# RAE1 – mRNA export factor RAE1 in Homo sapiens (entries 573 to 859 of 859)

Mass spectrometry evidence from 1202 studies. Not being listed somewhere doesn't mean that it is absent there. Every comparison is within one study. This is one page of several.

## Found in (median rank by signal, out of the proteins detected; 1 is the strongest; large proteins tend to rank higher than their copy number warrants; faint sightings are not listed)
monocytes; #1600 of 3000 (3 studies, 1500 to 1800)
microglia; #2600 of 7200 (1 study)
blood outgrowth endothelial cells; #2800 of 8300 (1 study)
brain microvascular endothelial cells; #2100 of 4900 (5 studies, 1700 to 2800)
RPE1 cells; #1900 of 3800 (4 studies, 1400 to 2400)
monocyte-derived macrophages; #2100 of 5000 (8 studies, middle half 1800 to 2300)
cerebral cortex; #2300 of 5600 (3 studies, 2200 to 2900)
colorectal tumor; #2400 of 6100 (3 studies, 1800 to 3100)
urinary bladder; #2100 of 4600 (1 study)
keratinocytes; #1900 of 4100 (6 studies, 1000 to 3000)
bone marrow leukemic blasts; #1400 of 2200 (1 study)
endothelial colony forming cells; #2800 of 8300 (1 study)
BT12 cells; #1500 of 2400 (1 study)
iPS cells; #1900 of 3800 (4 studies, 1700 to 2300)
platelets; #1800 of 3500 (3 studies, 1800 to 2700)
frontal cortex; #2000 of 4100 (3 studies, 1600 to 2800)
HFF-1 cells; #2100 of 4700 (4 studies, 2000 to 3900)
HUVEC; #2500 of 6500 (5 studies, 1500 to 2500)
subcutaneous adipose tissue; #2100 of 4800 (2 studies, 620 to 3700)
H4 cells; #2200 of 5100 (1 study)
kidney tubular epithelial cells; #3000 of 9200 (1 study)
TT cells; #2800 of 8100 (1 study)
THP-1 cells (Homo sapiens with Mycobacterium marinum); #1700 of 3100 (1 study)
esophagus; #2400 of 5900 (2 studies)
skin-derived mast cells; #2000 of 4100 (1 study)
enteroids; #2500 of 6300 (1 study)
hTERT-BJ-5ta fibroblasts; #1500 of 2300 (1 study)
adipocytes; #1900 of 3700 (2 studies, 1900 to 2000)
umbilical vein endothelial cells; #2300 of 5400 (5 studies, 960 to 3200)
KGN cells; #2000 of 4100 (3 studies, 2000 to 2400)
entorhinal cortex; #2200 of 4800 (1 study)
brain; #2300 of 5100 (3 studies, 1900 to 3000)
MEL202 R625G-DEG cells; #2800 of 7900 (1 study)
pancreatic ductal adenocarcinoma xenograft (Homo sapiens with Mus musculus); #1700 of 2800 (1 study)
patient-derived tumoroids; #2600 of 6600 (1 study)
endometrium; #2000 of 4000 (1 study)
cardiac endothelial cells; #3000 of 8400 (1 study)
monocytes (Homo sapiens with Zika virus); #1700 of 2800 (1 study)
QH cells; #1900 of 3500 (1 study)
metastatic pancreatic ductal adenocarcinoma tumor; #2700 of 7000 (1 study)
bone marrow mesenchymal stromal cells; #2300 of 4800 (2 studies, 2000 to 2600)
pancreatic neuroendocrine neoplasm; #2700 of 7000 (1 study)
CD8+ T cells; #1600 of 2500 (2 studies, 1300 to 1900)
perirhinal cortex; #2300 of 4900 (1 study)
neuroepithelial stem cells; #1900 of 3200 (1 study)
interventricular septum; #2400 of 5400 (1 study)
cardiac microtissue; #1900 of 3300 (1 study)
hippocampus; #2100 of 4200 (3 studies, 1600 to 2500)
intestinal epithelial cell monolayers; #2400 of 5500 (1 study)
skeletal muscle myotubes; #1900 of 3400 (2 studies, 1900 to 2000)
mature monocyte-derived dendritic cells (Homo sapiens with human herpesvirus 1); #2000 of 3800 (1 study)
LGG275 astrocytoma cells; #2400 of 5300 (1 study)
intermediate monocytes; #2100 of 4100 (1 study)
mature monocyte-derived dendritic cells (Homo sapiens with human herpesvirus 2); #2100 of 3800 (1 study)
monocyte-derived mature dendritic cells (Homo sapiens with Human alphaherpesvirus 2); #2100 of 3900 (1 study)
adrenal gland; #2800 of 6900 (2 studies, 2100 to 3400)
RERF-LC-KJ cells; #1900 of 3300 (1 study)
hepatic progenitor cells; #1900 of 3400 (1 study)
rectal cancer; #2100 of 4000 (1 study)
synovial fibroblasts; #2600 of 6000 (1 study)
kidney tubules; #2400 of 5000 (1 study)
jejunal enterocytes; #2700 of 6200 (1 study)
ovarian carcinoma; #2300 of 4400 (1 study)
monocyte-derived mature dendritic cells (Homo sapiens with Human alphaherpesvirus 1); #2100 of 3900 (1 study)
Huh-7 Lunet cells; #1800 of 2700 (1 study)
intracellular in epithelial cells (Pseudomonas aeruginosa with Homo sapiens); #2200 of 4200 (1 study)
AML blasts; #2600 of 5800 (2 studies, 1300 to 4000)
melanoma; #2900 of 7300 (3 studies, 2800 to 3100)
endothelial cells; #2300 of 4300 (1 study)
kidney tubulointerstitium; #2800 of 6800 (1 study)
HFF-1 cells (Homo sapiens with Monkeypox virus); #1900 of 3000 (1 study)
cytotrophoblast progenitor cells; #1900 of 2900 (1 study)
colon mucosa; #2500 of 4900 (1 study)
lung tumor; #2400 of 4700 (5 studies, 1100 to 3400)
blood neutrophils; #2200 of 4000 (7 studies, 1100 to 2700)
HCT-15 cells; #2700 of 5900 (2 studies, 1700 to 3700)
diffuse intrinsic pontine glioma cells; #1800 of 2600 (1 study)
spleen; #2000 of 3200 (1 study)
middle temporal gyrus; #2000 of 3200 (1 study)
gingival fibroblasts (Homo sapiens with Human alphaherpesvirus 1); #2500 of 5200 (1 study)
H1944 cells; #1800 of 2700 (1 study)
pancreatic islets; #2700 of 5800 (2 studies, 2600 to 2800)
HFFF-TERT fibroblasts (Homo sapiens with human cytomegalovirus); #2700 of 5800 (1 study)
liver sinusoidal endothelial cells; #2900 of 6800 (1 study)
right atrium; #2600 of 5200 (2 studies, 2400 to 2800)
LX-2 cells; #3000 of 7300 (2 studies, 2900 to 3200)
UPMM3 cells; #2000 of 3200 (1 study)
lung adenocarcinoma cells; #3000 of 7100 (2 studies, 380 to 5700)
CD8+ T cell clones; #1900 of 2800 (1 study)
high-grade glioma; #2500 of 4600 (1 study)
low-density neutrophils; #2100 of 3200 (1 study)
left ventricle; #2900 of 6200 (3 studies, 2800 to 4500)
hepatocyte-like cells; #2100 of 3300 (1 study)
monocyte-derived mature dendritic cells; #2300 of 3900 (1 study)
substantia nigra; #2600 of 5000 (2 studies, 2400 to 2800)
UPMM2 cells; #2000 of 3000 (1 study)
synovial membrane; #3100 of 7000 (1 study)
nasal epithelium ALI culture (Homo sapiens with Severe acute respiratory syndrome coronavirus 2); #2400 of 4300 (1 study)
cerebellum; #2200 of 3500 (2 studies, 1900 to 2500)
nasal epithelium ALI culture; #2400 of 4300 (1 study)
skin; #2600 of 4700 (5 studies, 1700 to 3700)
colon goblet cells; #3100 of 6800 (1 study)
3D bone model; #2200 of 3300 (1 study)
BxPC-3 cells; #2200 of 3300 (3 studies, 1300 to 2200)
mature monocyte-derived dendritic cells; #2400 of 3800 (1 study)
sensorimotor cortex; #2200 of 3200 (1 study)
dental pulp stem cells; #2500 of 4400 (1 study)
hepatic stellate cells; #3100 of 6400 (1 study)
SCaBER cells; #2800 of 5400 (1 study)
ChiPS4 cells; #2400 of 3900 (1 study)
cardiac fibroblasts; #2400 of 3900 (1 study)
jejunal mucosa; #3200 of 6400 (1 study)
heart; #2300 of 3500 (2 studies, 1800 to 2800)
proximal tubular epithelial cells; #3200 of 6400 (1 study)
pleura; #3000 of 5500 (1 study)
kidney; #2500 of 3700 (4 studies, 1300 to 3700)
left atrium; #3100 of 5300 (1 study)
occipital cortex; #2600 of 3800 (1 study)
liver; #3000 of 4800 (14 studies, middle half 2600 to 3100)
placenta barrier model; #3700 of 7000 (1 study)
kidney cortex; #3500 of 6200 (1 study)
hepatocytes; #3200 of 5200 (2 studies, 2900 to 3500)
pelvis bone marrow; #3300 of 5500 (1 study)
myotubes; #3200 of 4800 (1 study)
vertebra; #3600 of 5700 (1 study)
anterior lens capsule; #3500 of 5500 (1 study)
mammary xenograft tumor (Homo sapiens with Mus musculus); #4400 of 8100 (1 study)
pelvis; #3600 of 5400 (1 study)
exocrine pancreas parenchyma; #3800 of 5900 (1 study)
vertebra bone marrow; #3700 of 5400 (1 study)
liver spheroids; #4100 of 5900 (1 study)

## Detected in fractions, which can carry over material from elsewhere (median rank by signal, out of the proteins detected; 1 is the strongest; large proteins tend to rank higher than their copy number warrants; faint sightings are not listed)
LNCaP cells, extracellular vesicles; #160 of 3800 (1 study)
RPE1 cells, chromatin; #430 of 4600 (1 study)
HEK293T cells, gel filtration complex fractions; #250 of 1500 (1 study)
SU-DHL-5 cells, chromatin; #400 of 3400 (1 study)
HEK293 cells, polysome fractions 9-10; #390 of 2900 (1 study)
U2OS cells, chromatin; #480 of 3600 (2 studies, 460 to 510)
HEK293 cells, polysome fractions 11-20; #390 of 2300 (1 study)
KBM-7 cells, chromatin; #470 of 3200 (1 study)
Huh7 cells, polysomes; #280 of 1100 (1 study)
MDA-MB-231 cells, nucleus; #580 of 4600 (1 study)
MOLM-13 cells, mitochondria; #390 of 2100 (1 study)
HEK293 cells, nucleoplasm; #570 of 3700 (2 studies, 420 to 730)
HEK293F cells, nucleus; #680 of 5100 (1 study)
keratinocytes, integrin adhesion complexes; #370 of 1500 (1 study)
HEK293 cells, chromatin; #660 of 4500 (1 study)
foreskin fibroblasts, nucleus; #700 of 4500 (1 study)
iPSC-derived cardiac fibroblast matrix, decellularized extracellular matrix; #820 of 5700 (1 study)
U2OS cells, microtubule-enriched residue; #590 of 2800 (1 study)
HEK293 cells, Sarkosyl-soluble fraction; #650 of 3300 (1 study)
K562 cells, NP-40-soluble fraction; #830 of 5400 (1 study)
U2OS cells, nucleus; #450 of 1600 (1 study)
SW480 cells, culture medium; #840 of 5100 (1 study)
glioblastoma cells, mitochondria-associated membranes; #1000 of 7500 (1 study)
PC-3 cells, extracellular vesicles; #710 of 3600 (1 study)
NGP cells, plasma membrane; #920 of 5500 (1 study)
hippocampus, lysis buffer extract; #850 of 4300 (1 study)
fibroblasts, nucleus (Homo sapiens with Murine respirovirus); #1100 of 6600 (1 study)
angular gyrus, sarkosyl-insoluble fraction; #1100 of 7500 (1 study)
LS1034 cells, culture medium; #1000 of 5700 (1 study)
fibroblasts, nucleus; #1100 of 6600 (1 study)
IMR-5 cells, plasma membrane; #930 of 4500 (1 study)
AMO-1 cells, cell surface; #820 of 3400 (1 study)
retina, lysis buffer extract; #950 of 4400 (1 study)
iPSC-derived motor neurons, synaptosomes; #850 of 3300 (1 study)
naive pluripotent stem cells, chromatin; #1100 of 5600 (1 study)
IMR-90 cells, soluble fraction; #1300 of 7100 (1 study)
NCCIT cells, membranes; #910 of 3400 (1 study)
kidney organoids, cellular fraction; #1000 of 4100 (1 study)
Huh7 cells, nucleus; #1000 of 4200 (1 study)
pancreatic cancer cell lines, nucleus; #840 of 2800 (1 study)
HCT116 cells, nucleus; #950 of 3500 (3 studies, 500 to 1100)
engineered vascular tissue, ECM-enriched extract (guanidine); #1400 of 7800 (1 study)
HEK293T cells, extracellular vesicles; #1100 of 4200 (1 study)
HEK293 cells, mitochondria; #1400 of 6900 (3 studies, 840 to 1700)
kidney organoids, extracellular matrix; #1000 of 3500 (1 study)
HEK293T cells, REEP5-positive ER membrane vesicles; #1000 of 3700 (1 study)
16HBE14o- cells, microvesicles; #1100 of 3800 (1 study)
HEK293T cells, microsomes; #1500 of 6400 (1 study)
neuroblastoma xenograft, plasma membrane; #1200 of 4400 (1 study)
PC-3 cells, membranes; #1300 of 4600 (1 study)
Jurkat cells, extracellular vesicles; #1300 of 4600 (1 study)
HBEC34-KT cells, culture medium; #1400 of 5000 (1 study)
IMR-90 cells, insoluble fraction; #1900 of 7300 (1 study)
A549 cells, late endosomes (Homo sapiens with Influenza A virus); #1900 of 7200 (1 study)
A549 cells, early endosomes (Homo sapiens with Influenza A virus); #2000 of 7400 (1 study)
engineered vascular tissue, soluble extract; #2200 of 8100 (1 study)

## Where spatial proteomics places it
nucleus; U2OS cells, NCI-H1975 cells, Flp-In 293 cells, THP-1 cells, CFBE41o- cells

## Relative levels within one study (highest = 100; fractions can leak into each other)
haematopoietic and lymphoid cancer cell lines 100, esophagus cancer cell lines 81, bone cancer cell lines 79, autonomic ganglia cancer cell lines 74, down to biliary tract cancer cell lines 41
HT-29 cells 100, induced pluripotent stem cells 48, RKO cells 39
KYSE-270 cells 100, SU.86.86 cells 91, COR-L24 cells 64, TT cells 42
U2OS cells 100, RPE1 cells 49, HCT116 cells 34, HEK293T cells 34
SNU-182 cells 100, HepG2 cells 78, HuH-1 cells 77, HuH-6 cells 75, down to SNU-387 cells 45
K562 cells 100, Jurkat cells 88, BLM cells 84, NCI-H2030 cells 81, down to A431 cells 49
Panc 10.05 cells 100, SW1990 cells 88, AsPC-1 cells 59, HPAC cells 47, down to PANC-1 cells 36
SNU-182 cells 100, PH5CM-LTb1 cells 97, PH5CH-LTm cells 79, HepG2 cells 78, down to SNU-387 cells 45
NCI-H23 cells culture medium 100, NCI-H1975 cells culture medium 59, NCI-H1437 cells culture medium 46
OVSAHO cells 100, NIH:OVCAR-3 cells 92, ES-2 cells 81, KURAMOCHI cells 76, down to CaOV3 cells 48
fractions of neural stem cells: nucleus 100, whole 50, cytosol 40
fractions of HEK293T cells: REEP5-positive ER membrane vesicles 100, microsomes 96, whole 46

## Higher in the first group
triple-negative breast tumor vs matched adjacent non-tumor tissue [surgically resected breast tissue from patients with triple-negative breast cancer]: 1.6× (n=9)
embryoid bodies vs iPSCs [embryoid bodies differentiated from human hi12 iPSCs vs human hi12 induced pluripotent stem cells]: 1.3× (n=3)
Httex1 72Q vs Httex1 16Q [urea-soluble insoluble fraction of human HEK293 cells transfected with huntingtin exon 1 constructs]: 1.9× (n=3)
MG132 vs DMSO in cysteine-free medium [human HEK293T cells]: 1.6× (n=4)
narciclasine (24 h) vs DMSO [human HMC3 microglial cells]: 1.7× (n=3)
iPSC 201B7 vs parental dermal fibroblasts [human induced pluripotent stem cells 201B7 vs human dermal fibroblasts HDF1388 in culture]: 1.5× (n=3)
JC polyomavirus infection (day 21) vs mock infection [small extracellular vesicles from the supernatant of human iPSC-derived astrocytes]: 1.6× (n=4)
day 5 vs day 0 of doxycycline-induced NGN3 differentiation [human NGN3-inducible iPSC-derived neurons (NGN3m line) differentiated in culture]: 1.6× (n=3)
day 7 of differentiation vs day 0 iPSCs [human Ff-I01 iPSCs differentiated into hepatocyte-like cells in 2D culture]: 1.3× (n=3)
hepatocellular carcinoma tumor vs adjacent non-tumor tissue [liver tissue from patients with hepatocellular carcinoma]: 1.7× (n=124)
hepatocellular carcinoma tumor vs adjacent non-tumorous liver [immune cell-depleted cell pellets (tumor, hepatocyte and stromal cells) from liver tissue of patients with hepatocellular carcinoma]: 1.5× (n=29)
compound T (48 h) vs DMSO [human LNCaP cells]: 1.5× (n=3)
MDA-MB-231 triple-negative breast cancer cells vs non-tumorigenic MCF-10A cells [human MDA-MB-231 breast cancer cells vs human MCF-10A breast epithelial cells]: 1.6× (n=9)
oxaliplatin vs untreated, both with OGT knockdown [human SW620 colorectal cancer cells]: 2× (n=3)
IDN-6556 added to TNF plus Smac mimetic (7 h) [culture supernatant of human U937 cells]: 2.2× (n=4)

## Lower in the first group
22Rv1 prostate cancer cells vs benign RWPE-1 cells, both in MEM [human 22Rv1 prostate cancer cells vs human RWPE-1 benign prostate epithelial cells]: 1.5× (n=3)
osteogenic induction for 14 days vs growth medium (day 0), mock control cells [human ASC/TERT1 adipose-derived mesenchymal stem cells carrying an empty vector]: 1.6× (n=3)
osteogenic induction for 14 days vs growth medium (day 0), control shRNA cells [human ASC/TERT1 adipose-derived mesenchymal stem cells carrying a control shRNA vector]: 1.7× (n=3)
ARDS vs healthy control [sorted CD14++CD16- classical blood monocytes of adults]: 2.8× (n=4)
day 40 neurons vs undifferentiated iPSCs [human iPSC-derived NGN2-induced glial-free excitatory neurons (igNeurons) differentiated from iPSCs]: 1.6× (n=3)
day 60 vs day 5 of maturation, wild type [human iPSC-derived cardiomyocytes]: 2.2× (n=3)
day 60 vs day 5 of maturation, cTnC D65A mutant [human iPSC-derived cardiomyocytes]: 4.5× (n=3)
day 21 of differentiation vs day 0 iPSCs [human Ff-I01 iPSCs differentiated into hepatocyte-like cells in 2D culture]: 1.8× (n=3)
apical-out suspension culture vs Matrigel culture, both in differentiation medium for 6 days [human jejunal enteroids derived from adult stem cells]: 2.1× (n=4)
ATP6V1E1 knockdown vs non-targeting control [lysosomes isolated by Lyso-IP from human K562 CRISPRi cells (total lysosomal extract)]: 1.6× (n=3)
hepatocellular carcinoma vs intrahepatic cholangiocarcinoma on normal liver [fresh-frozen tumour tissue from patients with liver or bile duct cancers]: 2.2× (n=6)
LNCaP prostate cancer cells vs benign RWPE-1 cells, both in MEM [human LNCaP prostate cancer cells vs human RWPE-1 benign prostate epithelial cells]: 1.6× (n=3)
palbociclib (7 days) vs DMSO, in serum-containing medium [human MDA-MB-231 breast cancer cells]: 1.8× (n=2)
palbociclib (7 days) vs DMSO, serum-free medium for the last 24 h [human MDA-MB-231 breast cancer cells]: 1.6× (n=3)
palbociclib (7 days) vs DMSO [serum-free culture medium of human MDA-MB-231 breast cancer cells]: 1.4× (n=3)
radioresistant vs parental (radiosensitive) [human MDA-MB-231 triple-negative breast cancer cells]: 1.7× (n=3)
formalin-fixed paraffin-embedded vs fresh frozen preservation [WHO grade I meningioma tumour tissue from patients]: 1.9× (n=8)
day 10 vs day 1 of differentiation, with IGF1 [primary human myotubes differentiated in culture from skeletal muscle myoblasts in serum-free medium]: 1.6× (n=4)
day 18 vs day 0 of neuronal induction, 2D culture [human ReNcell neural stem cells differentiated into neurons]: 1.6× (n=2)
FT671 vs DMSO, undifferentiated [human SH-SY5Y neuroblastoma cells]: 1.6× (n=3)
aging vs control [human WI-38 fibroblast cells]: 1.5×

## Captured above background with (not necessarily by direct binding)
GFP-USP11(C318S) pull-down vs GFP alone [anti-GFP pull-downs from human 293 cells]: 2.4× (n=3)
TRIM25-R54P vs no TRIM25 (knockout), 32 h after Sindbis virus infection [TRIM25 co-immunoprecipitations from TRIM25-knockout human 293T cells with doxycycline-inducible TRIM25]: 7.6× (n=3)
HA-SARS-CoV ORF6 pull-down vs control pull-down [anti-HA pull-downs from human A549 cells expressing HA-tagged viral proteins]: 5.3× (n=4)
NUP98 breakpoint fragment pull-down vs parental cells pull-down [Strep-Tactin pull-downs from human cultured cells (parental or stably expressing tagged NUP98 fusion proteins)]: quantified only in NUP98 breakpoint (n=2)
NUP98-HOXA9 pull-down vs parental cells pull-down [Strep-Tactin pull-downs from human cultured cells (parental or stably expressing tagged NUP98 fusion proteins)]: quantified only in NUP98-HOXA9 (n=2)
NUP98-KDM5A pull-down vs parental cells pull-down [Strep-Tactin pull-downs from human cultured cells (parental or stably expressing tagged NUP98 fusion proteins)]: quantified only in NUP98-KDM5A (n=2)
NUP98-PSIP1 p52 pull-down vs parental cells pull-down [Strep-Tactin pull-downs from human cultured cells (parental or stably expressing tagged NUP98 fusion proteins)]: quantified only in NUP98-PSIP1 (n=2); this study has 2 more such comparisons
TSR1-GFP pull-down vs untagged control [anti-GFP pull-downs from human HCT116 cells]: 5.9× (n=3)
nsp1-BioID2 pull-down vs BioID2-HA control pull-down [streptavidin pull-downs of biotinylated proteins from human HEK293 cells expressing BioID2 fusions]: 8.6× (n=2)
FAME immunoprecipitation vs negative control immunoprecipitation [immunoprecipitates from human HEK293 cells expressing mouse FAME]: 85× (n=6)
FLAG-SCRIB pull-down vs control pull-down [anti-FLAG pull-downs from human HEK293T cells]: 5.1× (n=9)
wild-type eGFP-FUS co-IP vs FLAG-eGFP control co-IP [anti-GFP co-IPs from human HEK293T cells expressing eGFP-tagged proteins]: quantified only in WT FUS (n=3)
N-terminal BirA-PAX3-FOXO1 proximity labelling vs BirA alone [streptavidin pull-downs of biotinylated proteins from human HEK293T cells]: 3.6× (n=4)
C-terminal BirA-PAX3-FOXO1 proximity labelling vs BirA alone [streptavidin pull-downs of biotinylated proteins from human HEK293T cells]: 3.8× (n=4)
FLAG-Nup50 (aa 1-120) pull-down vs empty vector [anti-FLAG pull-downs from human HEK293T cells]: 380× (n=3)
Strep-tagged ubiquitin pull-down vs empty beads [Strep-Tactin pull-downs from human HEK293T whole cell extract]: 3.6× (n=3)
wild-type ZFP36L1-APEX2 pull-down vs GFP-APEX2 control [streptavidin pull-downs of APEX2-labelled proteins from human HEK293T cells expressing APEX2 fusion constructs]: 2.2× (n=3)
AKAP2 pull-down vs empty vector pull-down [Strep-Tactin pull-downs from human HEK293T cells]: 2× (n=3)
SAD P protein wild-type pull-down vs negative control pull-down [pull-downs from human HEK293T cells]: 3.8× (n=3)
SAD P protein S179P mutant pull-down vs negative control pull-down [pull-downs from human HEK293T cells]: 5.7× (n=3)
VPS72 antibody IP vs GFP antibody IP [native mononucleosome chromatin immunoprecipitates from human HEK293T cells]: 4.9× (n=2)
BBS4-GFP pull-down vs GFP alone [anti-GFP pull-downs from human HEK293T cells transfected with GFP constructs]: quantified only in BBS4 bait (n=4)
BBS6-GFP pull-down vs GFP alone [anti-GFP pull-downs from human HEK293T cells transfected with GFP constructs]: quantified only in BBS6 bait (n=4)
p53 pull-down vs IgG control, in starvation medium [anti-p53 (DO1) RIME pull-downs from nuclei of human HepG2 cells]: quantified only in p53 starvation (n=3)
AS25 monobody pull-down vs HA4 Y87A control monobody pull-down [streptavidin pull-downs with biotinylated monobodies from human K562 cell lysate]: 2× (n=3)
CXXC1 pull-down vs IgG control [anti-IgG, anti-CXXC1 and anti-SETD1 immunoprecipitations from human multiple myeloma cells]: 2.8× (n=4)
EVI1 IP vs IgG IP, in 4x PLASS control cells [anti-EVI1 immunoprecipitates from nuclear lysates of human MUTZ3 cells vs IgG control immunoprecipitates from nuclear lysates of human MUTZ3 cells]: quantified only in EVI1 IP PLASS (n=3)
Flag-Tet2CD pull-down vs empty vector pull-down [anti-FLAG pull-downs from human SW620 colon cancer cells]: quantified only in SW620 Tet2CD (n=3, technical repeats)
MX2-TurboID fusion vs TurboID released from MX2 (T2A control), no interferon [streptavidin pull-downs of biotinylated proteins from human U87-MG cells expressing doxycycline-induced MX2 constructs with TurboID]: 4.1× (n=4)
MX2-TurboID fusion vs TurboID released from MX2 (T2A control), both infected with HSV-1 [streptavidin pull-downs of biotinylated proteins from human U87-MG cells expressing doxycycline-induced MX2 constructs with TurboID]: 3.5× (n=4)

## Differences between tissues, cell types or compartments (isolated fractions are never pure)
density fraction 4 (endo-lysosomal-enriched EVs) vs fraction 1 (plasma membrane-enriched EVs) [extracellular vesicles isolated by density gradient from postmortem brain tissue of individuals with Alzheimer's disease]: 2.3× higher (n=8)
immune-enriched vs tumor-enriched cellular neighborhood [archival FFPE triple-negative breast cancer tissue, laser-microdissected cellular neighborhoods]: 1.6× lower (n=4)
isolated cerebral vessels vs bulk cortical tissue [cortical brain tissue of healthy adult humans]: 2.4× higher (n=4)
nucleus vs cytoplasm in mock-infected cells [Homo sapiens cultured cells]: 18× higher (n=4)
nuclear vs cytoplasmic fraction, mock-infected [Homo sapiens foreskin fibroblasts]: 10× higher (n=3)
nuclear fraction vs cytoplasmic fraction [Homo sapiens HEK293F cells]: 7.4× higher (n=4)
microsomes vs cell lysate [human HEK293T cells expressing cleavable epitope-tagged REEP5]: 1.9× higher (n=3)
HT-29 cells vs iPSCs [Homo sapiens]: 2.1× higher (n=3)
Huh-7 Lunet hepatoma cells vs HEK293 cells [Homo sapiens]: 1.5× lower (n=4)
HUVECs vs iPSCs [Homo sapiens]: 2× lower (n=3)
KURAMOCHI vs CAOV3 cells [Homo sapiens]: 1.6× higher (n=6)
MCF-7 vs HEK293 cells [Homo sapiens]: 2.3× higher (n=3)
MoVes vs small EVs [extracellular vesicles from human MDA-MB-231 breast cancer cells]: 1.8× lower (n=3)
nucleus vs whole cell input [human neural stem cells]: 2× higher (n=4)
nucleus vs cytosol [human neural stem cells]: 2.5× higher (n=4)
ductal organoids vs exocrine tissue [Homo sapiens]: 14× lower (n=2)

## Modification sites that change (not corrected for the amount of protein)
K111 acetylation (P78406): HDAC3 knockout with catalytically inactive HDAC3 vs wild type [human HAP1 cells]: 1.3× higher (n=3)
K349 acetylation (P78406): HDAC3 knockout with catalytically inactive HDAC3 vs wild type [human HAP1 cells]: 1.3× higher (n=3)
S209 phosphorylation (P78406): MRTX1257 (24 h) vs DMSO [human MIA PaCa-2 pancreatic cancer cells]: 1.4× lower (n=4)
S209 phosphorylation (P78406): copanlisib (24 h) vs vehicle control (24 h) [human pancreatic ductal adenocarcinoma cells]: 2.8× lower (n=3)
S209 phosphorylation (P78406): copanlisib plus subasumstat (24 h) vs vehicle control (24 h) [human pancreatic ductal adenocarcinoma cells]: 2.9× lower (n=3)